Gallus gallus MAPRE3 (Uncharacterized protein)

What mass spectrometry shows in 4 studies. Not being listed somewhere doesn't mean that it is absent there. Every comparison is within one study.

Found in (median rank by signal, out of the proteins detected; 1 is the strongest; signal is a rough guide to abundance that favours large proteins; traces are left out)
brain: #720 of 6300 (1 study)
embryonic fibroblasts: #1300 of 2300 (1 study)
chondrogenic micromass culture: #2700 of 5900 (1 study)
liver: #3100 of 5300 (1 study)

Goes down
day 15 vs day 1 of chondrogenic culture — chondrogenic micromass cultures from chicken embryonic limb bud chondroprogenitor cells — 1.7-fold (n=3)
day 6 vs day 1 of chondrogenic culture — chondrogenic micromass cultures from chicken embryonic limb bud chondroprogenitor cells — 1.9-fold (n=3)